# Intracellular polar metabolites of human 786-M1A metastatic renal carcinoma cells grown in Plasmax

786-M1A is a metastatic derivative of the clear cell renal carcinoma line 786-O, obtained by selecting cells that metastasise in mice; like its parent it lacks functional VHL. Cells were grown in the plasma-like medium Plasmax with a small amount of fetal bovine serum. Polar metabolites were extracted with cold methanol–acetonitrile–water scaled to cell number and measured by HILIC LC-MS.

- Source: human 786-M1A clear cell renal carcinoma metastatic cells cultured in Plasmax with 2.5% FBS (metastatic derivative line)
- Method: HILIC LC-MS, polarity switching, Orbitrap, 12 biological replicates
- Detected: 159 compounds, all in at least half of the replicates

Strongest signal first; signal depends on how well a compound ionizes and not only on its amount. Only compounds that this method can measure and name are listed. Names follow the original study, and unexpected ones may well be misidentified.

Creatine; Carnitine; Proline; Glycerophosphocholine; Glutamic acid; Phosphocholine; CAR 2:0; Taurine; Betaine; Malic acid; Citric acid; Glutathione; Creatinine; Aspartic acid; Pantothenic acid; Orotidine; Glutamine; 2-Oxoglutaric acid; Lactic acid; CAR 4:0; Choline; Histidine; Leucine; 2-Hydroxyglutaric acid; Gluconic acid; Isoleucine.
CAR 3:0; Pyroglutamic acid; Uric acid; N-Acetylserine; Valine; Citrulline; Alanine; Inositol; Tryptophan; Phenylalanine; NAD+; beta-Citrylglutamic acid; ATP; Glycerophosphoethanolamine; Threonine; Arginine; UDP-N-acetylglucosamine; Tyrosine; Fumaric acid; Aconitic acid; S-Adenosylmethionine; UDP-glucose; UTP; Methionine; Ophthalmic acid; Thiamine.
2-Phosphoglyceric acid or 3-Phosphoglyceric acid; Dihydroxyacetone phosphate; Methylmalonylcarnitine or Succinylcarnitine; ADP; beta-Alanine; Glucose; Orotic acid; Lysine; N-Acetylglutamic acid; Methylhistidine; UDP; Succinic acid; CAR 5:0; Asparagine; Deoxycarnitine; 4-Hydroxyproline; Pyruvic acid; N-Acetylmethionine; Cyclic ADP-ribose; Dihydroorotic acid; Glyceraldehyde 3-phosphate; N-Acetylneuraminic acid; 5'-Methylthioadenosine; Fructose bisphosphate; AMP; Phosphoenolpyruvic acid.
Glycerol 3-phosphate; Xanthine; N-Acetylalanine; Cysteinylglycine; CTP; N-Acetylhistidine; Adenosine; Carnosine; Glucuronic acid; Serine; N-Carbamoylaspartic acid; Glucose 6-phosphate; Dimethylarginine; GTP; Pentose phosphate; Aminoadipic acid; S-Adenosylhomocysteine; Malonic acid; CMP-N-acetylneuraminic acid; CDP-choline; GDP; N6,N6,N6-Trimethyllysine; UMP; CDP; Ketoleucine or Ketoisoleucine; Fructose 6-phosphate.
Deoxycytidine; 5-Aminolevulinic acid; CAR 6:0; Cytosine; Glutathione disulfide; Glycine; N-Acetylhexosamine phosphate; gamma-Glutamylglutamic acid; N-Acetylglutamine; Cytidine; dTTP; Acetyl-CoA; AICAR; NADPH; Hypoxanthine; Deoxyribose 5-phosphate; 4-Hydroxyphenyllactic acid; Homoarginine; Ornithine; ADP-ribose; 4-Guanidinobutanoic acid; GMP; CAR 3:0;DC; Hypotaurine; NADH; CDP-ethanolamine.
Glucose 1-phosphate; GDP-glucose; CAR 18:0; S-Succinylglutathione; CMP; NADP+; S-Lactoylglutathione; 6-Phosphogluconic acid; IMP; Guanosine; Uridine; FAD; Inosine; Sedoheptulose 7-phosphate; epsilon-(gamma-Glutamyl)lysine; N-Acetylarginine; Cystathionine; Argininosuccinic acid; gamma-Glutamylcysteine; Deoxyadenosine; Methionine sulfoxide; Cysteic acid; CAR 14:0; cAMP; Mevalonate 5-pyrophosphate; dCTP.
dATP; SAICAR; S-(2-Succinyl)cysteine.

Creatine, carnitine, proline, glycerophosphocholine and glutamate give the strongest signals. Intermediates of nucleotide synthesis such as orotidine rank fairly high, while compared with ionisation-independent measures these ranks remain only a rough guide to amount.